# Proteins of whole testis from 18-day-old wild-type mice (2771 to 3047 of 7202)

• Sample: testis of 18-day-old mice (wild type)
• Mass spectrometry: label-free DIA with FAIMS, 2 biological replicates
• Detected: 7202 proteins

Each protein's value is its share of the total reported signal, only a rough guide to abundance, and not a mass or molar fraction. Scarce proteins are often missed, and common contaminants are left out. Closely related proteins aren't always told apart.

| Rank | Symbol | Description | Abundance (ppm) |
| --- | --- | --- | --- |
| 2771 | Dnah14 | Dynein, axonemal, heavy chain 14 | 42 |
| 2772 | Rbm22 | Pre-mRNA-splicing factor RBM22 | 42 |
| 2773 | Pex5 | Peroxisomal targeting signal 1 receptor | 42 |
| 2774 | Dus3l | tRNA-dihydrouridine(47) synthase [NAD(P)(+)]-like | 42 |
| 2775 | Trappc5 | Trafficking protein particle complex subunit 5 | 42 |
| 2776 | Camkk2 | Calcium/calmodulin-dependent protein kinase kinase 2 | 42 |
| 2777 | Rpap3 | RNA polymerase II-associated protein 3 | 42 |
| 2778 | Coasy | Bifunctional coenzyme A synthase | 42 |
| 2779 | Utp20 | Small subunit processome component 20 homolog | 42 |
| 2780 | Bacc1 | BPTF-associated chromatin complex component 1 | 42 |
| 2781 | Trappc2l | Trafficking protein particle complex subunit 2-like protein | 42 |
| 2782 | Rab3gap1 | Rab3 GTPase-activating protein catalytic subunit | 42 |
| 2783 | Aga | N(4)-(beta-N-acetylglucosaminyl)-L-asparaginase | 42 |
| 2784 | Cnbp | CCHC-type zinc finger nucleic acid binding protein | 42 |
| 2785 | Swap70 | Switch-associated protein 70 | 42 |
| 2786 | Ago1 | Protein argonaute-1 | 42 |
| 2787 | Lima1 | LIM domain and actin-binding protein 1 | 42 |
| 2788 | Mvd | Diphosphomevalonate decarboxylase | 42 |
| 2789 | Coq6 | Ubiquinone biosynthesis monooxygenase COQ6, mitochondrial | 42 |
| 2790 | Jade3 | Protein Jade-3 | 42 |
| 2791 | Snap23 | Synaptosomal-associated protein 23 | 42 |
| 2792 | Ctsz | Cathepsin Z | 42 |
| 2793 | Fbxl18 | F-box and leucine-rich repeat protein 18 | 42 |
| 2794 | Xrcc1 | DNA repair protein XRCC1 | 42 |
| 2795 | Pef1 | Peflin | 42 |
| 2796 | Paxbp1 | PAX3- and PAX7-binding protein 1 | 41 |
| 2797 | Fam241a | Uncharacterized protein FAM241A | 41 |
| 2798 | Shbg | Sex hormone-binding globulin | 41 |
| 2799 | Baiap2 | BAR/IMD domain-containing adapter protein 2 | 41 |
| 2800 | Ndufa11 | NADH dehydrogenase [ubiquinone] 1 alpha subcomplex subunit 11 | 41 |
| 2801 | Flii | Protein flightless-1 homolog | 41 |
| 2802 | Cog8 | Conserved oligomeric Golgi complex subunit 8 | 41 |
| 2803 | Ugt1a6 | UDP-glucuronosyltransferase 1A6 | 41 |
| 2804 | Cnn3 | Calponin-3 | 41 |
| 2805 | Col15a1 | Collagen alpha-1(XV) chain | 41 |
| 2806 | Fcsk | L-fucose kinase | 41 |
| 2807 | Sugp2 | SURP and G-patch domain-containing protein 2 | 41 |
| 2808 | Bcas3 | BCAS3 microtubule associated cell migration factor | 41 |
| 2809 | Lpcat3 | Lysophospholipid acyltransferase 5 | 41 |
| 2810 | Golga4 | Golgin subfamily A member 4 | 41 |
| 2811 | Rbm27 | RNA-binding protein 27 | 41 |
| 2812 | Ptdss2 | Phosphatidylserine synthase 2 | 41 |
| 2813 | Plod2 | Procollagen-lysine,2-oxoglutarate 5-dioxygenase 2 | 41 |
| 2814 | Mboat2 | Membrane-bound glycerophospholipid O-acyltransferase 2 | 41 |
| 2815 | Mad2l1 | Mitotic spindle assembly checkpoint protein MAD2A | 41 |
| 2816 | Aspscr1 | Tether containing UBX domain for GLUT4 | 41 |
| 2817 | Coq9 | Ubiquinone biosynthesis protein COQ9, mitochondrial | 41 |
| 2818 | Prp4k | Serine/threonine-protein kinase PRP4 homolog | 41 |
| 2819 | Ptrhd1 | Putative peptidyl-tRNA hydrolase PTRHD1 | 41 |
| 2820 | Trappc12 | Trafficking protein particle complex subunit 12 | 40 |
| 2821 | Ddx43 | RNA helicase | 40 |
| 2822 | Asrgl1 | Isoaspartyl peptidase/L-asparaginase | 40 |
| 2823 | Ndufa7 | NADH dehydrogenase [ubiquinone] 1 alpha subcomplex subunit 7 | 40 |
| 2824 | Ctps2 | CTP synthase 2 | 40 |
| 2825 | Ciao2b | Cytosolic iron-sulfur assembly component 2B | 40 |
| 2826 | Wdr7 | WD repeat-containing protein 7 | 40 |
| 2827 | Tex13d | TEX13 family member D | 40 |
| 2828 | Ufsp2 | Ufm1-specific protease 2 | 40 |
| 2829 | Ppp3cb | Serine/threonine-protein phosphatase 2B catalytic subunit beta isoform | 40 |
| 2830 | Mtcl2 | Microtubule cross-linking factor 2 | 40 |
| 2831 | Nup214 | Nuclear pore complex protein Nup214 | 40 |
| 2832 | Rmdn3 | Regulator of microtubule dynamics protein 3 | 40 |
| 2833 | Bnip2 | BCL2/adenovirus E1B 19 kDa protein-interacting protein 2 | 40 |
| 2834 | Erlec1 | Endoplasmic reticulum lectin 1 | 40 |
| 2835 | Tusc3 | Dolichyl-diphosphooligosaccharide--protein glycosyltransferase subunit TUSC3 | 40 |
| 2836 | Eif4h | Eukaryotic translation initiation factor 4H | 40 |
| 2837 | Uap1l1 | UDP-N-acetylhexosamine pyrophosphorylase-like protein 1 | 40 |
| 2838 | Lnpep | Leucyl-cystinyl aminopeptidase | 40 |
| 2839 | Bcs1l | Mitochondrial chaperone BCS1 | 40 |
| 2840 | Dhx36 | ATP-dependent DNA/RNA helicase DHX36 | 40 |
| 2841 | Fam169a | Soluble lamin-associated protein of 75 kDa | 40 |
| 2842 | Thumpd3 | tRNA (guanine(6)-N(2))-methyltransferase THUMP3 | 40 |
| 2843 | Col14a1 | Collagen alpha-1(XIV) chain | 40 |
| 2844 | Ppp1r12c | Protein phosphatase 1 regulatory subunit 12C | 40 |
| 2845 | Gtpbp1 | GTP-binding protein 1 | 40 |
| 2846 | Aip | AH receptor-interacting protein | 40 |
| 2847 | Armt1 | Damage-control phosphatase ARMT1 | 40 |
| 2848 | Zfpl1 | Zinc finger protein-like 1 | 40 |
| 2849 | Gtf2h2 | General transcription factor IIH subunit 2 | 40 |
| 2850 | Cpe | Carboxypeptidase E | 40 |
| 2851 | Strn4 | Striatin-4 | 40 |
| 2852 | Flnb | Filamin-B | 40 |
| 2853 | Pnkp | Bifunctional polynucleotide phosphatase/kinase | 40 |
| 2854 | Anks1a | Ankyrin repeat and SAM domain-containing protein 1A | 40 |
| 2855 | Wdr48 | WD repeat-containing protein 48 | 40 |
| 2856 | Snap29 | Synaptosomal-associated protein 29 | 40 |
| 2857 | Tdrkh | Tudor and KH domain-containing protein | 40 |
| 2858 | Spryd4 | SPRY domain-containing protein 4 | 40 |
| 2859 | Rbm10 | RNA-binding protein 10 | 40 |
| 2860 | Prmt7 | Protein arginine N-methyltransferase 7 | 40 |
| 2861 | Arl6ip1 | ADP-ribosylation factor-like protein 6-interacting protein 1 | 40 |
| 2862 | Mrpl12 | Large ribosomal subunit protein bL12m | 40 |
| 2863 | Mrps2 | Small ribosomal subunit protein uS2m | 40 |
| 2864 | Champ1 | Chromosome alignment-maintaining phosphoprotein 1 | 40 |
| 2865 | Reck | Reversion-inducing cysteine-rich protein with Kazal motifs | 40 |
| 2866 | Ubl7 | Ubiquitin-like protein 7 | 39 |
| 2867 | Dguok | Deoxyguanosine kinase, mitochondrial | 39 |
| 2868 | Cdk13 | Cyclin-dependent kinase 13 | 39 |
| 2869 | Vcam1 | Vascular cell adhesion protein 1 | 39 |
| 2870 | Pura | Transcriptional activator protein Pur-alpha | 39 |
| 2871 | Hexa | Beta-hexosaminidase subunit alpha | 39 |
| 2872 | Ano10 | Anoctamin-10 | 39 |
| 2873 | Lsm14a | Protein LSM14 homolog A | 39 |
| 2874 | Atp6ap1 | V-type proton ATPase subunit S1 | 39 |
| 2875 | Virma | Protein virilizer homolog | 39 |
| 2876 | Pbrm1 | Protein polybromo-1 | 39 |
| 2877 | Lrrfip2 | Leucine-rich repeat flightless-interacting protein 2 | 39 |
| 2878 | Actn3 | Alpha-actinin-3 | 39 |
| 2879 | Stxbp2 | Syntaxin-binding protein 2 | 39 |
| 2880 | Cdk5rap3 | CDK5 regulatory subunit-associated protein 3 | 39 |
| 2881 | Mael | Protein maelstrom homolog | 39 |
| 2882 | Arl6ip5 | PRA1 family protein 3 | 39 |
| 2883 | Gnaq | Guanine nucleotide-binding protein G(q) subunit alpha | 39 |
| 2884 | Emc4 | ER membrane protein complex subunit 4 | 39 |
| 2885 | Cyth3 | Cytohesin-3 | 39 |
| 2886 | Camk2g | Calcium/calmodulin-dependent protein kinase type II subunit gamma | 39 |
| 2887 | Racgap1 | Rac GTPase-activating protein 1 | 39 |
| 2888 | Scaf4 | SR-related and CTD-associated factor 4 | 39 |
| 2889 | Otud6a | OTU domain-containing protein 6A | 39 |
| 2890 | Naxd | ATP-dependent (S)-NAD(P)H-hydrate dehydratase | 39 |
| 2891 | Tpd52 | Tumor protein D52 | 39 |
| 2892 | Pofut1 | GDP-fucose protein O-fucosyltransferase 1 | 39 |
| 2893 | Mrps16 | Small ribosomal subunit protein bS16m | 39 |
| 2894 | Crat | Carnitine O-acetyltransferase | 39 |
| 2895 | Samd4b | Protein Smaug homolog 2 | 39 |
| 2896 | Ints11 | Integrator complex subunit 11 | 39 |
| 2897 | Ift122 | Intraflagellar transport protein 122 homolog | 39 |
| 2898 | Znf326 | DBIRD complex subunit ZNF326 | 39 |
| 2899 | Gpn1 | GPN-loop GTPase 1 | 39 |
| 2900 | Ggt5 | Glutathione hydrolase 5 proenzyme | 39 |
| 2901 | Galnt1 | Polypeptide N-acetylgalactosaminyltransferase 1 | 39 |
| 2902 | Rabgap1 | Rab GTPase-activating protein 1 | 39 |
| 2903 | Cenpv | Centromere protein V | 39 |
| 2904 | Gja1 | Gap junction alpha-1 protein | 39 |
| 2905 | Nelfb | Negative elongation factor B | 39 |
| 2906 | Palm | Paralemmin-1 | 39 |
| 2907 | Atg16l1 | Autophagy-related protein 16-1 | 39 |
| 2908 | Cavin3 | Caveolae-associated protein 3 | 39 |
| 2909 | Ints9 | Integrator complex subunit 9 | 39 |
| 2910 | Vipas39 | Spermatogenesis-defective protein 39 homolog | 39 |
| 2911 | Otud6b | Deubiquitinase OTUD6B | 39 |
| 2912 | Uhrf1 | E3 ubiquitin-protein ligase UHRF1 | 38 |
| 2913 | Ints4 | Integrator complex subunit 4 | 38 |
| 2914 | Saal1 | Protein SAAL1 | 38 |
| 2915 | Wrnip1 | ATPase WRNIP1 | 38 |
| 2916 | Smap2 | Stromal membrane-associated protein 2 | 38 |
| 2917 | Mtmr3 | Phosphatidylinositol-3,5-bisphosphate 3-phosphatase MTMR3 | 38 |
| 2918 | Ca2 | Carbonic anhydrase 2 | 38 |
| 2919 | Septin10 | Septin-10 | 38 |
| 2920 | Tarbp2 | RISC-loading complex subunit TARBP2 | 38 |
| 2921 | Armc8 | Armadillo repeat-containing protein 8 | 38 |
| 2922 | Ints7 | Integrator complex subunit 7 | 38 |
| 2923 | Yif1b | Protein YIF1B | 38 |
| 2924 | Urb1 | Nucleolar pre-ribosomal-associated protein 1 | 38 |
| 2925 | Mgat2 | Alpha-1,6-mannosyl-glycoprotein 2-beta-N-acetylglucosaminyltransferase | 38 |
| 2926 | Hars2 | Histidine--tRNA ligase, mitochondrial | 38 |
| 2927 | Avl9 | Late secretory pathway protein AVL9 homolog | 38 |
| 2928 | Iftap | Intraflagellar transport-associated protein | 38 |
| 2929 | Arf6 | ADP-ribosylation factor 6 | 38 |
| 2930 | Gnpat | Dihydroxyacetone phosphate acyltransferase | 38 |
| 2931 | Flot2 | Flotillin-2 | 38 |
| 2932 | Ube2r2 | Ubiquitin-conjugating enzyme E2 R2 | 38 |
| 2933 | Mapkapk2 | MAP kinase-activated protein kinase 2 | 38 |
| 2934 | Rimoc1 | RAB7A-interacting MON1-CCZ1 complex subunit 1 | 38 |
| 2935 | Skt | Sickle tail protein | 38 |
| 2936 | Dlg1 | Disks large homolog 1 | 38 |
| 2937 | Hmox1 | Heme oxygenase 1 | 38 |
| 2938 | Ints5 | Integrator complex subunit 5 | 38 |
| 2939 | Carnmt1 | Carnosine N-methyltransferase | 38 |
| 2940 | Tbc1d17 | TBC1 domain family member 17 | 38 |
| 2941 | Vps16 | Vacuolar protein sorting-associated protein 16 homolog | 38 |
| 2942 | Ccny | Cyclin-Y | 38 |
| 2943 | Tut1 | Speckle targeted PIP5K1A-regulated poly(A) polymerase | 38 |
| 2944 | Dazl | Deleted in azoospermia-like | 38 |
| 2945 | Mrpl15 | Large ribosomal subunit protein uL15m | 38 |
| 2946 | Chordc1 | Cysteine and histidine-rich domain-containing protein 1 | 38 |
| 2947 | Ten1 | CST complex subunit TEN1 | 38 |
| 2948 | Wdr11 | WD repeat-containing protein 11 | 38 |
| 2949 | Nudcd1 | NudC domain-containing protein 1 | 37 |
| 2950 | Borcs5 | BLOC-1-related complex subunit 5 | 37 |
| 2951 | Ero1b | ERO1-like protein beta | 37 |
| 2952 | Kank2 | KN motif and ankyrin repeat domain-containing protein 2 | 37 |
| 2953 | Rpf2 | Ribosome production factor 2 homolog | 37 |
| 2954 | Selenof | Selenoprotein F | 37 |
| 2955 | Rbm15 | RNA-binding protein 15 | 37 |
| 2956 | Plekhf1 | Pleckstrin homology domain-containing family F member 1 | 37 |
| 2957 | Esyt2 | Extended synaptotagmin-2 | 37 |
| 2958 | Clasp2 | CLIP-associating protein 2 | 37 |
| 2959 | Ndufs4 | NADH dehydrogenase [ubiquinone] iron-sulfur protein 4, mitochondrial | 37 |
| 2960 | Ints10 | Integrator complex subunit 10 | 37 |
| 2961 | Dcaf8 | DDB1- and CUL4-associated factor 8 | 37 |
| 2962 | Sh3glb2 | Endophilin-B2 | 37 |
| 2963 | Aard | Alanine- and arginine-rich domain-containing protein | 37 |
| 2964 | Naa11 | N-alpha-acetyltransferase 11 | 37 |
| 2965 | Abcc1 | Multidrug resistance-associated protein 1 | 37 |
| 2966 | Mrpl41 | Large ribosomal subunit protein mL41 | 37 |
| 2967 | Rnf126 | E3 ubiquitin-protein ligase RNF126 | 37 |
| 2968 | Tex13b | Testis expressed 13B | 37 |
| 2969 | Nifk | MKI67 FHA domain-interacting nucleolar phosphoprotein | 37 |
| 2970 | Golga3 | Golgin subfamily A member 3 | 37 |
| 2971 | Scap | Sterol regulatory element-binding protein cleavage-activating protein | 37 |
| 2972 | Emg1 | Ribosomal RNA small subunit methyltransferase NEP1 | 37 |
| 2973 | Anapc1 | Anaphase-promoting complex subunit 1 | 37 |
| 2974 | Mark3 | MAP/microtubule affinity-regulating kinase 3 | 37 |
| 2975 | Map7 | Ensconsin | 37 |
| 2976 | Dcp1a | mRNA-decapping enzyme 1A | 37 |
| 2977 | Use1 | Vesicle transport protein USE1 | 37 |
| 2978 | Rcn3 | Reticulocalbin-3 | 37 |
| 2979 | Stk4 | Serine/threonine-protein kinase 4 | 37 |
| 2980 | Clgn | Calmegin | 37 |
| 2981 | Stk38 | Serine/threonine-protein kinase 38 | 37 |
| 2982 | Lpp | Lipoma-preferred partner homolog | 37 |
| 2983 | Recql | ATP-dependent DNA helicase Q1 | 37 |
| 2984 | Mvk | Mevalonate kinase | 37 |
| 2985 | Ebna1bp2 | Probable rRNA-processing protein EBP2 | 37 |
| 2986 | 8030474K03Rik | RIKEN cDNA 8030474K03 gene | 37 |
| 2987 | Sh3gl2 | Endophilin-A1 | 37 |
| 2988 | Arglu1 | Arginine and glutamate-rich protein 1 | 37 |
| 2989 | Chchd6 | MICOS complex subunit Mic25 | 37 |
| 2990 | Chp1 | Calcineurin B homologous protein 1 | 37 |
| 2991 | Golgb1 | Golgi autoantigen, golgin subfamily b, macrogolgin 1 | 37 |
| 2992 | Smyd5 | Protein-lysine N-trimethyltransferase SMYD5 | 37 |
| 2993 | Hcfc2 | Host cell factor 2 | 37 |
| 2994 | Ppp1r18 | Phostensin | 37 |
| 2995 | Dock3 | Dedicator of cytokinesis protein 3 | 36 |
| 2996 | Cip2a | Protein CIP2A | 36 |
| 2997 | Stk38l | Serine/threonine-protein kinase 38-like | 36 |
| 2998 | Purb | Transcriptional regulator protein Pur-beta | 36 |
| 2999 | Pik3c2a | Phosphatidylinositol 4-phosphate 3-kinase C2 domain-containing subunit alpha | 36 |
| 3000 | Parn | Poly(A)-specific ribonuclease PARN | 36 |
| 3001 | Cog7 | Conserved oligomeric Golgi complex subunit 7 | 36 |
| 3002 | Kif4 | Chromosome-associated kinesin KIF4 | 36 |
| 3003 | Dhrs11 | Dehydrogenase/reductase SDR family member 11 | 36 |
| 3004 | Tom1 | Target of Myb1 membrane trafficking protein | 36 |
| 3005 | Acsl4 | Long-chain-fatty-acid--CoA ligase 4 | 36 |
| 3006 | Upf2 | Regulator of nonsense transcripts 2 | 36 |
| 3007 | Zpr1 | Zinc finger protein ZPR1 | 36 |
| 3008 | Casp3 | Caspase-3 | 36 |
| 3009 | Exosc5 | Exosome complex component RRP46 | 36 |
| 3010 | Ndufb7 | NADH dehydrogenase [ubiquinone] 1 beta subcomplex subunit 7 | 36 |
| 3011 | Jam3 | Junctional adhesion molecule C | 36 |
| 3012 | Dag1 | Dystroglycan 1 | 36 |
| 3013 | Nop9 | Nucleolar protein 9 | 36 |
| 3014 | Srpra | Signal recognition particle receptor subunit alpha | 36 |
| 3015 | Vac14 | Protein VAC14 homolog | 36 |
| 3016 | Haus6 | HAUS augmin-like complex, subunit 6 | 36 |
| 3017 | Ankrd28 | Serine/threonine-protein phosphatase 6 regulatory ankyrin repeat subunit A | 36 |
| 3018 | Nup210 | Nuclear pore membrane glycoprotein 210 | 36 |
| 3019 | Vamp2 | Vesicle-associated membrane protein 2 | 36 |
| 3020 | Echdc3 | Enoyl-CoA hydratase domain-containing protein 3, mitochondrial | 36 |
| 3021 | Pithd1 | PITH domain-containing protein 1 | 36 |
| 3022 | Abhd16a | Phosphatidylserine lipase ABHD16A | 36 |
| 3023 | Utrn | Utrophin | 36 |
| 3024 | Chd1l | Chromodomain-helicase-DNA-binding protein 1-like | 36 |
| 3025 | Ormdl3 | ORM1-like protein 3 | 36 |
| 3026 | Inhca | Inhibitor of carbonic anhydrase | 36 |
| 3027 | Naa25 | N-alpha-acetyltransferase 25, NatB auxiliary subunit | 36 |
| 3028 | Sdad1 | Protein SDA1 homolog | 36 |
| 3029 | Xpo4 | Exportin-4 | 36 |
| 3030 | Pym1 | Partner of Y14 and mago | 36 |
| 3031 | Hycc1 | Hyccin | 36 |
| 3032 | Nipbl | Nipped-B-like protein | 36 |
| 3033 | Rbpms | RNA-binding protein with multiple splicing | 36 |
| 3034 | Timm8b | Mitochondrial import inner membrane translocase subunit Tim8 B | 36 |
| 3035 | Map2k1 | Dual specificity mitogen-activated protein kinase kinase 1 | 36 |
| 3036 | Ccdc22 | Coiled-coil domain-containing protein 22 | 36 |
| 3037 | Abcb10 | ATP-binding cassette sub-family B member 10, mitochondrial | 36 |
| 3038 | Ppil3 | Peptidyl-prolyl cis-trans isomerase-like 3 | 36 |
| 3039 | Smpd2 | Sphingomyelin phosphodiesterase 2 | 36 |
| 3040 | S100a4 | Protein S100-A4 | 36 |
| 3041 | Lemd3 | Inner nuclear membrane protein Man1 | 36 |
| 3042 | Slain2 | SLAIN motif-containing protein 2 | 36 |
| 3043 | Pwp2 | Periodic tryptophan protein 2 homolog | 36 |
| 3044 | Fhip2a | FHF complex subunit HOOK interacting protein 2A | 36 |
| 3045 | Rbm46 | Probable RNA-binding protein 46 | 36 |
| 3046 | Ubac1 | Ubiquitin-associated domain-containing protein 1 | 36 |
| 3047 | Ints2 | Integrator complex subunit 2 | 36 |